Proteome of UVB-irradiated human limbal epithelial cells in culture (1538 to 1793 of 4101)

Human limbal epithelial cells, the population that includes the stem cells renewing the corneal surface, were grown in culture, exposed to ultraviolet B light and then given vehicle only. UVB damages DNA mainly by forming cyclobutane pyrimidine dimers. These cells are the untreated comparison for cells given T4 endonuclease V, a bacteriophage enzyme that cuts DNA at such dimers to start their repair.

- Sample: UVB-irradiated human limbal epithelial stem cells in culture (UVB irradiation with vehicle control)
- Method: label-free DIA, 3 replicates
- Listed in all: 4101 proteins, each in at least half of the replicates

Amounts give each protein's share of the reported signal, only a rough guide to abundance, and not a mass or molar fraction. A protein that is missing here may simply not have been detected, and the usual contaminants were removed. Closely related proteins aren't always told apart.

Gene,Accession,Protein name,Share (ppm)
MRPS18B,Q9Y676,Small ribosomal subunit protein mS40,100
SEH1L,Q96EE3,Nucleoporin SEH1,100
CKB,P12277,Creatine kinase B-type,100
DCPS,Q96C86,m7GpppX diphosphatase,100
SF3A1,Q15459,Splicing factor 3A subunit 1,100
NSFL1C,Q9UNZ2,NSFL1 cofactor p47,100
PCYT1A,P49585,Choline-phosphate cytidylyltransferase A,100
SLC25A12,O75746,"Electrogenic aspartate/glutamate antiporter SLC25A12, mitochondrial",100
STON2,Q8WXE9,Stonin-2,100
WDR43,Q15061,WD repeat-containing protein 43,100
PABPN1,Q86U42,Polyadenylate-binding protein 2,100
MRPL27,Q9P0M9,Large ribosomal subunit protein bL27m,100
B4GALT1,P15291,"Beta-1,4-galactosyltransferase 1",100
ERLIN2,O94905,Erlin-2,100
PES1,O00541,Pescadillo homolog,100
TAP2,Q03519,Antigen peptide transporter 2,100
MRPL39,Q9NYK5,Large ribosomal subunit protein mL39,100
NDUFB5,O43674,"NADH dehydrogenase [ubiquinone] 1 beta subcomplex subunit 5, mitochondrial",100
BRIX1,Q8TDN6,Ribosome biogenesis protein BRX1 homolog,100
NTMT1,Q9BV86,N-terminal Xaa-Pro-Lys N-methyltransferase 1,100
MRPS23,Q9Y3D9,Small ribosomal subunit protein mS23,100
GRB2,P62993,Growth factor receptor-bound protein 2,100
BICD2,Q8TD16,Protein bicaudal D homolog 2,99
AP2A2,O94973,AP-2 complex subunit alpha-2,99
TBRG4,Q969Z0,FAST kinase domain-containing protein 4,99
EHD4,Q9H223,EH domain-containing protein 4,99
PRKAR1A,P10644,cAMP-dependent protein kinase type I-alpha regulatory subunit,99
MBOAT7,Q96N66,Membrane-bound acylglycerophosphatidylinositol O-acyltransferase MBOAT7,99
MTA1,Q13330,Metastasis-associated protein MTA1,99
TPR,P12270,Nucleoprotein TPR,99
NDUFAF2,Q8N183,NADH dehydrogenase [ubiquinone] 1 alpha subcomplex assembly factor 2,99
MRPL13,Q9BYD1,Large ribosomal subunit protein uL13m,98
ASCC3,Q8N3C0,Activating signal cointegrator 1 complex subunit 3,98
SLC4A7,Q9Y6M7,Sodium bicarbonate cotransporter 3,98
ACY1,Q03154,Aminoacylase-1,98
AP3M1,Q9Y2T2,AP-3 complex subunit mu-1,98
PTTG1IP,P53801,Pituitary tumor-transforming gene 1 protein-interacting protein,98
KPNA6,O60684,Importin subunit alpha-7,98
NDUFS4,O43181,"NADH dehydrogenase [ubiquinone] iron-sulfur protein 4, mitochondrial",98
DCTN2,Q13561,Dynactin subunit 2,98
MYO1E,Q12965,Unconventional myosin-Ie,98
ECPAS,Q5VYK3,Proteasome adapter and scaffold protein ECM29,97
BPNT2,Q9NX62,"Golgi-resident adenosine 3',5'-bisphosphate 3'-phosphatase",97
MRPL24,Q96A35,Large ribosomal subunit protein uL24m,97
HEBP2,Q9Y5Z4,Heme-binding protein 2,97
OTULIN,Q96BN8,Ubiquitin thioesterase otulin,97
TCOF1,Q13428,Treacle protein,97
METAP1,P53582,Methionine aminopeptidase 1,97
PLD3,Q8IV08,5'-3' exonuclease PLD3,97
OAS2,P29728,2'-5'-oligoadenylate synthase 2,96
NOLC1,Q14978,Nucleolar and coiled-body phosphoprotein 1,96
MRPL4,Q9BYD3,Large ribosomal subunit protein uL4m,96
EEF1E1,O43324,Eukaryotic translation elongation factor 1 epsilon-1,96
CTBP2,P56545,C-terminal-binding protein 2,96
ATAD3A,Q9NVI7,ATPase family AAA domain-containing protein 3A,96
PITHD1,Q9GZP4,PITH domain-containing protein 1,96
STK10,O94804,Serine/threonine-protein kinase 10,96
ARL3,P36405,ADP-ribosylation factor-like protein 3,96
OXCT1,P55809,"Succinyl-CoA:3-ketoacid coenzyme A transferase 1, mitochondrial",96
NDUFAF4,Q9P032,NADH dehydrogenase [ubiquinone] 1 alpha subcomplex assembly factor 4,96
CLUH,O75153,Clustered mitochondria protein homolog,95
EIF3M,Q7L2H7,Eukaryotic translation initiation factor 3 subunit M,95
MTA2,O94776,Metastasis-associated protein MTA2,95
NRDC,O43847,Nardilysin,95
SEC13,P55735,Protein SEC13 homolog,95
PLEKHA1,Q9HB21,Pleckstrin homology domain-containing family A member 1,95
YIPF5,Q969M3,Protein YIPF5,95
PRPF40A,O75400,Pre-mRNA-processing factor 40 homolog A,95
FN3KRP,Q9HA64,Ketosamine-3-kinase,95
ITGA5,P08648,Integrin alpha-5,95
ANO10,Q9NW15,Anoctamin-10,95
RAB9A,P51151,Ras-related protein Rab-9A,95
PON2,Q15165,Serum paraoxonase/arylesterase 2,95
APP,P05067,Amyloid-beta precursor protein,95
IPO9,Q96P70,Importin-9,95
CUL1,Q13616,Cullin-1,95
PELP1,Q8IZL8,"Proline-, glutamic acid- and leucine-rich protein 1",95
FAM83B,Q5T0W9,Protein FAM83B,94
PDLIM7,Q9NR12,PDZ and LIM domain protein 7,94
NUP107,P57740,Nuclear pore complex protein Nup107,94
DDR1,Q08345,Epithelial discoidin domain-containing receptor 1,94
PHLDB2,Q86SQ0,Pleckstrin homology-like domain family B member 2,94
SMARCA4,P51532,SWI/SNF-related matrix-associated actin-dependent regulator of chromatin subfamily A member 4,94
MTHFD1L,Q6UB35,"Monofunctional C1-tetrahydrofolate synthase, mitochondrial",94
SART3,Q15020,"Spliceosome associated factor 3, U4/U6 recycling protein",93
POLR2B,P30876,DNA-directed RNA polymerase II subunit RPB2,93
UBE3C,Q15386,Ubiquitin-protein ligase E3C,93
PPAT,Q06203,Amidophosphoribosyltransferase,93
CZIB,Q9NWV4,CXXC motif containing zinc binding protein,93
HEBP1,Q9NRV9,Heme-binding protein 1,93
OSBPL9,Q96SU4,Oxysterol-binding protein-related protein 9,93
GRN,P28799,Progranulin,93
DAD1,P61803,Dolichyl-diphosphooligosaccharide--protein glycosyltransferase subunit DAD1,93
CBFB,Q13951,Core-binding factor subunit beta,93
MAP7D1,Q3KQU3,MAP7 domain-containing protein 1,93
VPS26B,Q4G0F5,Vacuolar protein sorting-associated protein 26B,93
EXOC5,O00471,Exocyst complex component 5,92
CAPRIN1,Q14444,Caprin-1,92
TAP1,Q03518,Antigen peptide transporter 1,92
PMM2,O15305,Phosphomannomutase 2,92
SLC30A1,Q9Y6M5,Proton-coupled zinc antiporter SLC30A1,92
MRPL44,Q9H9J2,Large ribosomal subunit protein mL44,92
THY1,P04216,Thy-1 membrane glycoprotein,92
HSDL1,Q3SXM5,Inactive hydroxysteroid dehydrogenase-like protein 1,92
SH3BGRL,O75368,Adapter SH3BGRL,92
TRMT112,Q9UI30,Multifunctional methyltransferase subunit TRM112-like protein,92
DNAJC11,Q9NVH1,DnaJ homolog subfamily C member 11,92
UROD,P06132,Uroporphyrinogen decarboxylase,91
POLR1C,O15160,DNA-directed RNA polymerases I and III subunit RPAC1,91
RBBP4,Q09028,Histone-binding protein RBBP4,91
MRPL9,Q9BYD2,Large ribosomal subunit protein bL9m,91
EDC4,Q6P2E9,Enhancer of mRNA-decapping protein 4,91
PLRG1,O43660,Pleiotropic regulator 1,91
MRTO4,Q9UKD2,mRNA turnover protein 4 homolog,91
NAA50,Q9GZZ1,N-alpha-acetyltransferase 50,91
MTMR1,Q13613,Phosphatidylinositol-3-phosphate phosphatase MTMR1,91
TRIP10,Q15642,Cdc42-interacting protein 4,91
RPL7L1,Q6DKI1,Ribosomal protein uL30-like,91
ELMOD2,Q8IZ81,ELMO domain-containing protein 2,90
AGL,P35573,Glycogen debranching enzyme,90
ANO6,Q4KMQ2,Anoctamin-6,90
ARMH3,Q5T2E6,Armadillo-like helical domain-containing protein 3,90
UBE2K,P61086,Ubiquitin-conjugating enzyme E2 K,90
CHD4,Q14839,Chromodomain-helicase-DNA-binding protein 4,90
NUDCD3,Q8IVD9,NudC domain-containing protein 3,90
DNAJA3,Q96EY1,"DnaJ homolog subfamily A member 3, mitochondrial",90
ADSL,P30566,Adenylosuccinate lyase,90
CLN5,O75503,Bis(monoacylglycero)phosphate synthase CLN5,90
EIF2B4,Q9UI10,Translation initiation factor eIF2B subunit delta,89
DPP4,P27487,Dipeptidyl peptidase 4,89
AKR1B10,O60218,Aldo-keto reductase family 1 member B10,89
PNPO,Q9NVS9,Pyridoxine-5'-phosphate oxidase,89
SNRPB2,P08579,U2 small nuclear ribonucleoprotein B'',89
AP1S1,P61966,AP-1 complex subunit sigma-1A,89
STUB1,Q9UNE7,E3 ubiquitin-protein ligase CHIP,89
LRRFIP2,Q9Y608,Leucine-rich repeat flightless-interacting protein 2,89
VAV2,P52735,Guanine nucleotide exchange factor VAV2,89
TBC1D15,Q8TC07,TBC1 domain family member 15,89
FUBP1,Q96AE4,Far upstream element-binding protein 1,89
OSBPL8,Q9BZF1,Oxysterol-binding protein-related protein 8,89
GJA1,P17302,Gap junction alpha-1 protein,89
ZC3HAV1L,Q96H79,Zinc finger CCCH-type antiviral protein 1-like,89
KIF2A,O00139,Kinesin-like protein KIF2A,89
SGPL1,O95470,Sphingosine-1-phosphate lyase 1,89
TACO1,Q9BSH4,Translational activator of cytochrome c oxidase 1,89
NIF3L1,Q9GZT8,NIF3-like protein 1,88
DPP7,Q9UHL4,Dipeptidyl peptidase 2,88
CEPT1,Q9Y6K0,Choline/ethanolaminephosphotransferase 1,88
MFN2,O95140,Mitofusin-2,88
SAE1,Q9UBE0,SUMO-activating enzyme subunit 1,88
MRPS26,Q9BYN8,Small ribosomal subunit protein mS26,88
SNX9,Q9Y5X1,Sorting nexin-9,88
NUP205,Q92621,Nuclear pore complex protein Nup205,88
RNMT,O43148,mRNA cap guanine-N(7) methyltransferase,88
RAP2B,P61225,Ras-related protein Rap-2b,88
SEL1L,Q9UBV2,Protein sel-1 homolog 1,88
SCFD2,Q8WU76,Sec1 family domain-containing protein 2,88
HPRT1,P00492,Hypoxanthine-guanine phosphoribosyltransferase,88
RAB13,P51153,Ras-related protein Rab-13,87
SPAG9,O60271,C-Jun-amino-terminal kinase-interacting protein 4,87
ELP1,O95163,Elongator complex protein 1,87
SDF2,Q99470,Stromal cell-derived factor 2,87
ARFGAP2,Q8N6H7,ADP-ribosylation factor GTPase-activating protein 2,87
TMEM167A,Q8TBQ9,Protein kish-A,87
FADS2,O95864,Acyl-CoA 6-desaturase,87
ACACA,Q13085,Acetyl-CoA carboxylase 1,87
FKBP8,Q14318,Peptidyl-prolyl cis-trans isomerase FKBP8,87
LYPLAL1,Q5VWZ2,Lysophospholipase-like protein 1,87
NUP160,Q12769,Nuclear pore complex protein Nup160,87
SH3PXD2B,A1X283,SH3 and PX domain-containing protein 2B,87
PRRC2C,Q9Y520,Protein PRRC2C,87
LSM8,O95777,U6 snRNA-associated Sm-like protein LSm8,87
EXOC8,Q8IYI6,Exocyst complex component 8,87
SLC38A1,Q9H2H9,Sodium-coupled neutral amino acid symporter 1,86
DPYSL3,Q14195,Dihydropyrimidinase-related protein 3,86
RAB12,Q6IQ22,Ras-related protein Rab-12,86
RDH13,Q8NBN7,Retinol dehydrogenase 13,86
DNAJC5,Q9H3Z4,DnaJ homolog subfamily C member 5,86
SEC14L2,O76054,SEC14-like protein 2,86
TP53I3,Q53FA7,Quinone oxidoreductase PIG3,86
STRN,O43815,Striatin,86
SEPTIN8,Q92599,Septin-8,86
TOR1AIP2,Q8NFQ8,Torsin-1A-interacting protein 2,86
NUP155,O75694,Nuclear pore complex protein Nup155,86
NOL9,Q5SY16,Polynucleotide 5'-hydroxyl-kinase NOL9,86
SNRNP40,Q96DI7,U5 small nuclear ribonucleoprotein 40 kDa protein,86
GNL1,P36915,Guanine nucleotide-binding protein-like 1,86
GOSR1,O95249,Golgi SNAP receptor complex member 1,86
DARS2,Q6PI48,"Aspartate--tRNA ligase, mitochondrial",86
TBCC,Q15814,Tubulin-specific chaperone C,86
NECAP2,Q9NVZ3,Adaptin ear-binding coat-associated protein 2,86
PKP1,Q13835,Plakophilin-1,86
MRPL46,Q9H2W6,Large ribosomal subunit protein mL46,86
COPS5,Q92905,COP9 signalosome complex subunit 5,85
HERC4,Q5GLZ8,Probable E3 ubiquitin-protein ligase HERC4,85
GALNT7,Q86SF2,N-acetylgalactosaminyltransferase 7,85
KYAT3,Q6YP21,Kynurenine--oxoglutarate transaminase 3,85
LPCAT1,Q8NF37,Lysophosphatidylcholine acyltransferase 1,85
CD82,P27701,CD82 antigen,85
SUPT16H,Q9Y5B9,FACT complex subunit SPT16,85
TARS2,Q9BW92,"Threonine--tRNA ligase, mitochondrial",85
PPCS,Q9HAB8,Phosphopantothenate--cysteine ligase,85
MTREX,P42285,Exosome RNA helicase MTR4,85
TBCD,Q9BTW9,Tubulin-specific chaperone D,85
MRRF,Q96E11,"Ribosome-recycling factor, mitochondrial",84
PGLS,O95336,6-phosphogluconolactonase,84
TXNRD2,Q9NNW7,"Thioredoxin reductase 2, mitochondrial",84
BAIAP2L1,Q9UHR4,BAR/IMD domain-containing adapter protein 2-like 1,84
WDFY1,Q8IWB7,WD repeat and FYVE domain-containing protein 1,84
PIGT,Q969N2,GPI-anchor transamidase component PIGT,84
SNX5,Q9Y5X3,Sorting nexin-5,84
SOAT1,P35610,Sterol O-acyltransferase 1,84
RBM12,Q9NTZ6,RNA-binding protein 12,84
CEBPZ,Q03701,CCAAT/enhancer-binding protein zeta,84
MTCH1,Q9NZJ7,Mitochondrial carrier homolog 1,84
LYRM4,Q9HD34,LYR motif-containing protein 4,84
ERLIN1,O75477,Erlin-1,84
PARP1,P09874,Poly [ADP-ribose] polymerase 1,84
TRIM21,P19474,E3 ubiquitin-protein ligase TRIM21,84
ALOX15B,O15296,Polyunsaturated fatty acid lipoxygenase ALOX15B,84
DNAAF5,Q86Y56,Dynein axonemal assembly factor 5,84
CNOT3,O75175,CCR4-NOT transcription complex subunit 3,83
ABHD10,Q9NUJ1,"Palmitoyl-protein thioesterase ABHD10, mitochondrial",83
AIMP2,Q13155,Aminoacyl tRNA synthase complex-interacting multifunctional protein 2,83
HCFC1,P51610,Host cell factor 1,83
QPRT,Q15274,Nicotinate-nucleotide pyrophosphorylase [carboxylating],83
WASF2,Q9Y6W5,Actin-binding protein WASF2,83
SLC25A10,Q9UBX3,Mitochondrial dicarboxylate carrier,83
FIS1,Q9Y3D6,Mitochondrial fission 1 protein,83
NAE1,Q13564,NEDD8-activating enzyme E1 regulatory subunit,83
DFFA,O00273,DNA fragmentation factor subunit alpha,83
MRPS16,Q9Y3D3,Small ribosomal subunit protein bS16m,82
NUP98,P52948,Nuclear pore complex protein Nup98-Nup96,82
ZNF207,O43670,BUB3-interacting and GLEBS motif-containing protein ZNF207,82
STAP2,Q9UGK3,Signal-transducing adaptor protein 2,82
COMMD2,Q86X83,COMM domain-containing protein 2,82
FHL1,Q13642,Four and a half LIM domains protein 1,82
ALG2,Q9H553,"Alpha-1,3/1,6-mannosyltransferase ALG2",82
ACSF2,Q96CM8,"Medium-chain acyl-CoA ligase ACSF2, mitochondrial",82
NUP214,P35658,Nuclear pore complex protein Nup214,82
GALNT6,Q8NCL4,Polypeptide N-acetylgalactosaminyltransferase 6,82
HOMER3,Q9NSC5,Homer protein homolog 3,82
WDR3,Q9UNX4,WD repeat-containing protein 3,82
DUS2,Q9NX74,tRNA-dihydrouridine(20) synthase [NAD(P)+]-like,82
ALG5,Q9Y673,Dolichyl-phosphate beta-glucosyltransferase,82
EIPR1,Q53HC9,EARP and GARP complex-interacting protein 1,82
RRS1,Q15050,Ribosome biogenesis regulatory protein homolog,82
LAMB1,P07942,Laminin subunit beta-1,82
BAG6,P46379,Large proline-rich protein BAG6,81
SCO2,O43819,"Protein SCO2 homolog, mitochondrial",81
STXBP2,Q15833,Syntaxin-binding protein 2,81
NAA10,P41227,N-alpha-acetyltransferase 10,81
OPA3,Q9H6K4,Optic atrophy 3 protein,81
LARS2,Q15031,"Leucine--tRNA ligase, mitochondrial",81
PYCR1,P32322,"Pyrroline-5-carboxylate reductase 1, mitochondrial",81
RPS28,P62857,Small ribosomal subunit protein eS28,81